Title: Bcl-2-like protein 13 (BCL2L13), Homo sapiens (entries 1 to 258 of 776)

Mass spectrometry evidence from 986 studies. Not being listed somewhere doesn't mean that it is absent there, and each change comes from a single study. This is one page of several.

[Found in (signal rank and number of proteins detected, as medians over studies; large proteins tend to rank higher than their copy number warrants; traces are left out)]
- iPSC-derived retinal pigment epithelium  rank 200 of 7600 (1 study)
- retinal pigment epithelium  rank 260 of 7100 (1 study)
- anterior lens capsule  rank 370 of 5500 (1 study)
- 451Lu cells  rank 410 of 4000 (1 study)
- OMM2.3 cells  rank 440 of 3300 (1 study)
- neural retina  rank 220 of 810 (1 study)
- SK-MEL-239 cells  rank 550 of 4700 (1 study)
- SU.86.86 cells  rank 730 of 7900 (1 study)
- MNT-1 cells  rank 630 of 5800 (2 studies, 470 to 790)
- cultured adipocytes  rank 650 of 6000 (1 study)
- right ventricle myocardium  rank 480 of 2600 (1 study)
- prostate tumor orthograft (Homo sapiens with Mus musculus)  rank 550 of 3000 (1 study)
- soleus muscle  rank 700 of 4700 (2 studies, 580 to 830)
- HGEK-16 gingival keratinocytes  rank 600 of 3100 (1 study)
- HGEK-16 gingival keratinocytes (Homo sapiens with Aggregatibacter aphrophilus with Aggregatibacter actinomycetemcomitans)  rank 640 of 3300 (1 study)
- KYSE-270 cells  rank 1000 of 8300 (1 study)
- HGEK-16 gingival keratinocytes (Homo sapiens with Aggregatibacter aphrophilus)  rank 650 of 3300 (1 study)
- left ventricle  rank 810 of 5000 (5 studies, 560 to 1200)
- OV231 cells  rank 980 of 7200 (1 study)
- kidney tubulointerstitium  rank 990 of 6800 (1 study)
- interventricular septum  rank 890 of 5400 (1 study)
- mammary xenograft tumor (Homo sapiens with Mus musculus)  rank 1100 of 8100 (1 study)
- epithelial cells  rank 650 of 2900 (1 study)
- HGEK-16 gingival keratinocytes (Homo sapiens with Aggregatibacter actinomycetemcomitans)  rank 720 of 3300 (1 study)
- adrenal gland  rank 1100 of 6900 (2 studies, 970 to 1200)
- retina  rank 820 of 4100 (2 studies, 720 to 920)
- melanoma tumor  rank 680 of 2700 (1 study)
- OMM2.5 cells  rank 760 of 3400 (1 study)
- adipocytes  rank 820 of 3700 (2 studies, 770 to 860)
- proximal tubular epithelial cells  rank 1100 of 6400 (1 study)
- diffuse intrinsic pontine glioma cells  rank 860 of 3800 (1 study)
- differentiated neural progenitor cells  rank 1100 of 5900 (1 study)
- MEL202 R625G-DEG cells  rank 1300 of 7900 (1 study)
- naive pluripotent stem cells  rank 970 of 4300 (1 study)
- UPMM2 cells  rank 820 of 3000 (1 study)
- type 2 skeletal muscle fibers  rank 660 of 1900 (1 study)
- SGBS preadipocytes  rank 800 of 2600 (1 study)
- NB1 cells  rank 1400 of 8300 (2 studies, 1300 to 1500)
- synovial fibroblasts  rank 1000 of 4100 (2 studies, 650 to 1400)
- TT cells  rank 1400 of 8100 (1 study)
- type 1 skeletal muscle fibers  rank 700 of 1900 (1 study)
- brain  rank 1100 of 4700 (5 studies, 220 to 1600)
- OVCAR-3 cells  rank 1500 of 8700 (2 studies, 990 to 2000)
- CaOV3 cells  rank 1200 of 5000 (1 study)
- left ventricle myocardium  rank 860 of 2700 (2 studies, 390 to 1300)
- CuFi-5 cells  rank 1000 of 3700 (1 study)
- dental pulp stem cells  rank 1100 of 4400 (1 study)
- skeletal muscle myotubes  rank 980 of 3400 (2 studies, 810 to 1100)
- skeletal muscle  rank 770 of 2100 (17 studies, middle half 620 to 990)
- MOLM-13 cells  rank 1500 of 7600 (2 studies, 1300 to 1600)
- muscle-tendon tissue  rank 920 of 3000 (1 study)
- DU145 cells  rank 1300 of 6200 (2 studies, 930 to 1700)
- heart left ventricle  rank 940 of 3100 (5 studies, 740 to 1400)
- left atrium  rank 1200 of 5300 (1 study)
- leukemic stem/progenitor cells  rank 1500 of 7800 (1 study)
- N/TERT-1 keratinocytes  rank 1400 of 6900 (1 study)
- kidney cortex  rank 1200 of 4600 (2 studies, 790 to 1600)
- substantia nigra  rank 990 of 3200 (4 studies, 650 to 1800)
- lung microvascular endothelial cells  rank 1200 of 4600 (1 study)
- Hs 578T cells  rank 1300 of 5800 (1 study)
- OV81.2 cells  rank 1500 of 7200 (1 study)
- MRC-5 cells (Homo sapiens with Simian adenovirus Y25 with Severe acute respiratory syndrome coronavirus 2)  rank 1400 of 5900 (1 study)
- DKFZ-BT40 cells  rank 1300 of 5600 (1 study)
- HaCaT cells  rank 1400 of 5800 (5 studies, 890 to 2700)
- UPMM3 cells  rank 1000 of 3200 (1 study)
- glomerulus  rank 980 of 2900 (2 studies, 930 to 1000)
- paraganglioma  rank 1100 of 3500 (1 study)
- peripheral blood leukemia cells  rank 1400 of 5600 (3 studies, 1000 to 1800)
- SK-MEL-28 cells  rank 1500 of 7000 (2 studies, 1300 to 1700)
- pericytes (Homo sapiens with Severe acute respiratory syndrome coronavirus 2)  rank 1500 of 6500 (1 study)
- DKFZ-BT66 cells  rank 1400 of 5700 (1 study)
- AML blasts  rank 1400 of 5800 (2 studies, 1100 to 1700)
- H1975 cells  rank 1000 of 3000 (1 study)
- COR-L24 cells  rank 1700 of 8500 (1 study)
- JJN-3 cells  rank 1700 of 8400 (1 study)
- RERF-LC-KJ cells  rank 1100 of 3300 (1 study)
- cultured breast cell line  rank 1600 of 6900 (1 study)
- brown adipocytes  rank 1100 of 3100 (1 study)
- colorectal cancer organoids  rank 1500 of 6300 (2 studies, 1500 to 1600)
- SW1710 cells  rank 980 of 2500 (1 study)
- epidermis  rank 890 of 2100 (2 studies, 800 to 970)
- QH cells  rank 1200 of 3500 (1 study)
- HCCLM3 cells  rank 1500 of 5800 (1 study)
- skeletal muscle fibers  rank 910 of 2200 (7 studies, 470 to 1100)
- cholangiocytes  rank 1700 of 7500 (1 study)
- MDA-MB-415 cells  rank 1200 of 4000 (1 study)
- premotor cortex  rank 1200 of 3700 (1 study)
- pericytes (Homo sapiens with Human immunodeficiency virus 1 with Severe acute respiratory syndrome coronavirus 2)  rank 1600 of 6500 (1 study)
- organotypic epidermis  rank 1600 of 6700 (1 study)
- stem cell-derived islets  rank 1400 of 4700 (1 study)
- H441 cells  rank 1700 of 7600 (3 studies, 1300 to 2700)
- cardiac endothelial cells  rank 1800 of 8400 (1 study)
- iPSC-derived microglia  rank 1400 of 4800 (4 studies, 1300 to 4500)
- heart  rank 980 of 2400 (4 studies, 710 to 1300)
- BE(2)-C cells  rank 1500 of 5400 (2 studies, 1400 to 1500)
- dentate gyrus  rank 1400 of 4900 (1 study)
- hepatocytes  rank 1200 of 3500 (7 studies, 920 to 1300)
- endothelial colony forming cells  rank 1900 of 8300 (1 study)
- sputum  rank 1000 of 2600 (1 study)
- LNCaP cells  rank 1600 of 6000 (7 studies, 780 to 2300)
- 2-cell embryo  rank 1600 of 6100 (1 study)
- blood outgrowth endothelial cells  rank 1900 of 8300 (1 study)
- AML cells  rank 1600 of 5800 (4 studies, 960 to 3800)
- subcutaneous adipose tissue  rank 1300 of 3900 (3 studies, 1300 to 1600)
- myotubes  rank 1300 of 3700 (2 studies, 1200 to 1300)
- glomeruli  rank 1300 of 4000 (2 studies, 950 to 1700)
- lens  rank 660 of 980 (1 study)
- MIA PaCa-2 cells  rank 1600 of 6100 (8 studies, middle half 1300 to 2000)
- NCI-H2030 cells  rank 1600 of 5600 (2 studies, 1400 to 1800)
- JSQ-3 cells  rank 1200 of 3300 (1 study)
- NCI-H838 cells  rank 1200 of 3100 (1 study)
- kidney  rank 1200 of 3100 (8 studies, middle half 1100 to 1400)
- MCF10A cells  rank 1600 of 6000 (8 studies, middle half 1400 to 2200)
- K029A cells  rank 1700 of 6600 (1 study)
- temporal cortex  rank 1500 of 4800 (2 studies, 1200 to 1700)
- LGG275 astrocytoma cells  rank 1600 of 5300 (1 study)
- kidney tubular epithelial cells  rank 2100 of 9200 (1 study)
- MV4-11 cells  rank 1700 of 6300 (6 studies, 970 to 2300)
- Huh7 cells (Homo sapiens with Dengue virus)  rank 940 of 1800 (1 study)
- SK-MEL-2 cells  rank 1800 of 6600 (1 study)
- GSC456 glioblastoma stem cells  rank 1800 of 7000 (1 study)
- astrocytes (Homo sapiens with Severe acute respiratory syndrome coronavirus 2)  rank 1600 of 5600 (1 study)
- iPSC-derived astrocytes  rank 1800 of 6800 (4 studies, 360 to 3100)
- pancreatic cancer cell lines  rank 1300 of 3500 (1 study)
- mobilized peripheral blood CD34+ cells  rank 2000 of 8300 (1 study)
- iris  rank 1200 of 2800 (1 study)
- liver endothelial cells  rank 2000 of 8400 (1 study)
- skin organoid epidermis  rank 1900 of 7100 (1 study)
- cortical organoids  rank 1600 of 4800 (3 studies, 990 to 2100)
- monocyte-derived macrophages  rank 1700 of 5700 (7 studies, 700 to 2100)
- UPMD2 cells  rank 1300 of 3200 (1 study)
- Huh7 cells (Homo sapiens with SARS coronavirus)  rank 1800 of 6500 (1 study)
- cartilage chondrocytes  rank 1300 of 3100 (1 study)
- liver  rank 1600 of 4700 (19 studies, middle half 1400 to 1800)
- right atrium  rank 1600 of 5200 (2 studies, 1400 to 1800)
- BeWo b30 cells  rank 1400 of 4000 (1 study)
- peripheral blood AML blasts  rank 1700 of 5500 (1 study)
- H1944 cells  rank 1200 of 2700 (1 study)
- microglia  rank 2000 of 7200 (1 study)
- HFFF2 cells  rank 1900 of 6700 (1 study)
- granulosa cells  rank 1500 of 4000 (4 studies, 770 to 2100)
- HSC-6 cells  rank 1300 of 3200 (1 study)
- Huh7 cells (Homo sapiens with Poliovirus)  rank 990 of 1800 (1 study)
- bone marrow mesenchymal stromal cells  rank 1600 of 4800 (2 studies, 1500 to 1800)
- RH36 cells  rank 1500 of 4300 (1 study)
- ARPE-19 cells  rank 1900 of 6600 (2 studies, 760 to 3100)
- jejunal enterocytes  rank 1900 of 6200 (1 study)
- HMC3 cells  rank 2200 of 8100 (2 studies, 1200 to 3100)
- acute myeloid leukemia cells  rank 1600 of 4300 (1 study)
- Calu-3 cells  rank 2100 of 7400 (2 studies, 1800 to 2400)
- A-498 cells  rank 2100 of 7400 (1 study)
- HFF-1 cells (Homo sapiens with Human betaherpesvirus 5)  rank 1700 of 5100 (1 study)
- iPSC-derived neuronal cells  rank 2100 of 7600 (1 study)
- NCI-H929 cells  rank 2200 of 8500 (1 study)
- Ewing sarcoma cells  rank 2100 of 7300 (1 study)
- SCaBER cells  rank 1800 of 5400 (1 study)
- bronchial epithelial cells  rank 1600 of 4600 (2 studies, 1200 to 2100)
- aortic endothelial cells  rank 1900 of 6100 (2 studies, 1500 to 2300)
- GAMG cells  rank 2000 of 7000 (2 studies, 1300 to 2700)
- peripheral blood mononuclear cells  rank 1900 of 6100 (4 studies, 1100 to 3200)
- HepaRG cells  rank 1100 of 2200 (3 studies, 1100 to 1300)
- cerebral organoids  rank 2000 of 6800 (5 studies, 860 to 3700)
- AMO-1 cells  rank 1800 of 5300 (1 study)
- OCI-AML3 cells  rank 1600 of 4300 (3 studies, 1500 to 2300)
- LPS141 cells  rank 2000 of 6600 (1 study)
- iPSC-derived neural cells  rank 2200 of 8300 (1 study)
- right atrial appendage  rank 1500 of 3900 (1 study)
- MRC-5 cells  rank 1700 of 4700 (2 studies, 1200 to 2200)
- patient-derived glioblastoma cells  rank 1600 of 4100 (1 study)
- ovarian tumor  rank 2100 of 7300 (3 studies, 1900 to 3200)
- lung endothelial cells  rank 2300 of 8500 (1 study)
- SaOS-2 cells  rank 2100 of 7000 (1 study)
- neural stem cells  rank 2300 of 8400 (2 studies, 1800 to 2800)
- skin tumor  rank 2000 of 6500 (1 study)
- glioblastoma cells  rank 2000 of 6400 (5 studies, 1500 to 3200)
- iPSC-derived cardiomyocytes  rank 1700 of 4600 (6 studies, 950 to 2100)
- placenta barrier model  rank 2100 of 7000 (1 study)
- RD cells  rank 2200 of 7700 (2 studies, 1900 to 2500)
- Huh7 cells (Homo sapiens with Zika virus)  rank 1100 of 1800 (1 study)
- urinary bladder  rank 1700 of 4600 (1 study)
- HCC1937 cells  rank 1600 of 4100 (1 study)
- Huh7 cells  rank 2100 of 7000 (12 studies, middle half 1000 to 2300)
- blastocyst  rank 1900 of 5800 (1 study)
- VCaP cells  rank 2000 of 6300 (2 studies, 1200 to 2800)
- cardiac organoids  rank 1800 of 5200 (2 studies, 1200 to 2500)
- astrocytes (Homo sapiens with Human immunodeficiency virus 1 with Severe acute respiratory syndrome coronavirus 2)  rank 1900 of 5600 (1 study)
- hepatocyte spheroids  rank 1400 of 3200 (3 studies, 990 to 1600)
- pericytes  rank 2000 of 6500 (1 study)
- Huh7 cells (Homo sapiens with MERS coronavirus)  rank 2100 of 6900 (1 study)
- WI-38 cells  rank 1300 of 2500 (1 study)
- BT12 cells  rank 1200 of 2400 (1 study)
- 1BR3-hTERT cells  rank 2200 of 7400 (1 study)
- D283 Med cells  rank 2500 of 9600 (1 study)
- chronic lymphocytic leukemia cells  rank 1600 of 3800 (3 studies, 1400 to 2600)
- high-grade glioma  rank 1500 of 3500 (2 studies, 990 to 2000)
- blood neutrophils  rank 1600 of 4000 (4 studies, 1400 to 1800)
- BT40 cells  rank 1800 of 4600 (1 study)
- SIG-M5 cells  rank 2000 of 5800 (1 study)
- THP-1 macrophages (Homo sapiens with Vaccinia virus)  rank 2200 of 7200 (1 study)
- valve interstitial cells  rank 2300 of 7600 (1 study)
- myospheres  rank 1300 of 2500 (1 study)
- CD8+ T cells  rank 1400 of 2900 (1 study)
- EBC-1 cells  rank 1900 of 5000 (2 studies, 1400 to 2300)
- kidney endothelial cells  rank 2400 of 8500 (1 study)
- liver spheroids  rank 2000 of 5900 (1 study)
- Huh7 cells (Homo sapiens with Severe acute respiratory syndrome coronavirus 2)  rank 2300 of 7600 (1 study)
- meibomian gland carcinoma cells  rank 1600 of 3800 (1 study)
- HPAC cells  rank 2100 of 6100 (1 study)
- THP-1 macrophages  rank 1900 of 4900 (7 studies, 1600 to 2300)
- K562 cells  rank 2100 of 6000 (22 studies, middle half 1500 to 2400)
- primary hepatocytes  rank 2000 of 5400 (2 studies, 1700 to 2200)
- white matter  rank 2200 of 6900 (1 study)
- prefrontal cortex  rank 1900 of 5100 (2 studies, 850 to 3000)
- H4 cells  rank 1900 of 5100 (1 study)
- bone marrow  rank 1700 of 3800 (2 studies, 1300 to 2000)
- pancreatic islets  rank 1900 of 5200 (2 studies, 1300 to 2600)
- neutrophils  rank 1700 of 4100 (2 studies, 1600 to 1800)
- HFFF2 cells (Homo sapiens with Human betaherpesvirus 5)  rank 2200 of 6800 (1 study)
- HUVEC  rank 2100 of 6300 (6 studies, 820 to 3300)
- KGN cells  rank 1800 of 4600 (2 studies, 1000 to 2600)
- nasal mucosa  rank 1700 of 4000 (1 study)
- H1299 cells  rank 2300 of 7300 (3 studies, 2100 to 2700)
- VM-Cub-1 cells  rank 1300 of 2400 (1 study)
- HCT-15 cells  rank 2100 of 5900 (2 studies, 1200 to 2900)
- cardiac fibroblasts  rank 1700 of 3900 (1 study)
- Calu-3 cells (Homo sapiens with Severe acute respiratory syndrome coronavirus 2)  rank 2300 of 7400 (4 studies, 2000 to 3200)
- bile duct  rank 1900 of 4600 (1 study)
- neurons  rank 2100 of 5800 (1 study)
- PL-21 cells  rank 2100 of 5700 (1 study)
- glioblastoma tumor  rank 1500 of 3100 (1 study)
- pluripotent stem cell-derived neurons  rank 1800 of 4100 (1 study)
- iPSC-derived astrocytes (Homo sapiens with JC polyomavirus)  rank 2400 of 7600 (1 study)
- hTERT RPE-1 cells  rank 2300 of 7100 (3 studies, 1400 to 3100)
- RCC4 cells  rank 2200 of 6300 (1 study)
- breast  rank 2000 of 5000 (2 studies, 1500 to 2400)
- iPSC-derived macrophages  rank 1700 of 3700 (3 studies, 1100 to 2100)
- colorectal tumor  rank 2200 of 6100 (3 studies, 1900 to 3000)
- myocardium  rank 1500 of 2800 (1 study)
- DLD-1 cells  rank 2300 of 6600 (5 studies, 1900 to 3500)
- intestinal organoid monolayers (Homo sapiens with microbial community)  rank 2200 of 6300 (1 study)
- naive T cells  rank 2000 of 5400 (1 study)
- GP2d cells  rank 2200 of 6200 (1 study)
- colorectal adenoma  rank 2000 of 5200 (2 studies, 1800 to 2300)
- meninges  rank 1400 of 2400 (1 study)
- HBLAK cells  rank 1400 of 2400 (1 study)
- HFFF-TERT fibroblasts (Homo sapiens with Human betaherpesvirus 5)  rank 2500 of 7800 (1 study)
- monocytes  rank 1500 of 3000 (3 studies, 1300 to 1800)
- WM239A cells  rank 2400 of 7200 (1 study)
- pleura  rank 2100 of 5500 (1 study)
- skin fibroblasts  rank 1700 of 3500 (5 studies, 980 to 2300)
- patient-derived tumoroids  rank 2300 of 6600 (1 study)
- U-87 MG cells  rank 2500 of 7900 (2 studies, 2400 to 2600)
- amygdala  rank 1200 of 1700 (1 study)
- motor cortex  rank 1600 of 3000 (1 study)
- dorsolateral prefrontal cortex  rank 1500 of 2800 (1 study)
- EGI-1 cells  rank 2200 of 5800 (1 study)
- HFF-1 cells  rank 2100 of 5400 (3 studies, 1500 to 2500)
- SCC-25 cells  rank 1700 of 3300 (1 study)